Title: Zfp800 – Zinc finger protein 800 in Rattus norvegicus

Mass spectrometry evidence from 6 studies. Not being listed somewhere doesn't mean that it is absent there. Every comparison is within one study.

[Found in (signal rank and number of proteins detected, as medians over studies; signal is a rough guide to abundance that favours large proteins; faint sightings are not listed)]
* INS-1E cells; no. 3900 of 10000 (1 study)
* neurointermediate lobe of pituitary; no. 3700 of 7400 (2 studies, 3300 to 4200)
* NR8383 cells; no. 3900 of 6000 (1 study)
* kidney tubules; no. 4000 of 5900 (1 study)

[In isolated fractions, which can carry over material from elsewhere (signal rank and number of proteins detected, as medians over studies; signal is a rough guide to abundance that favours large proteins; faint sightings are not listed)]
* INS-1E cells, nucleus; no. 550 of 9300 (1 study)

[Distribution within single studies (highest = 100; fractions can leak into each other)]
* fractions of INS-1E cells: nucleus 100, whole 5, membranes 1

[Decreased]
* membrane-enriched fraction of rat L6 myoblast cell line differentiated into myotubes; 3 days of differentiation vs undifferentiated myoblasts: 1.7-fold (n=3)
* membrane-enriched fraction of rat L6 myoblast cell line differentiated into myotubes; 7-day myotubes vs undifferentiated myoblasts: 1.7-fold (n=3)

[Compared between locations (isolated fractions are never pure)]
* Rattus norvegicus INS-1E cells; membrane fraction vs total lysate: 8.8-fold lower (n=3)
* Rattus norvegicus INS-1E cells; nucleus vs total lysate: 20-fold higher (n=3)